== LPC O-20:2 ==

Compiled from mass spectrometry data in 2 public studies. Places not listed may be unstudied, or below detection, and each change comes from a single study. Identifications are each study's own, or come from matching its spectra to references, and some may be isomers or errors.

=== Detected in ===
- bone marrow-derived macrophages (Mus musculus) [1 study]

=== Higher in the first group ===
- colorectal cancer vs healthy controls, in human feces: 7.7× (n=30)

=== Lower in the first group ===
- LPS plus IFNγ vs untreated, in bone marrow-derived macrophages from mice: 20× (n=4)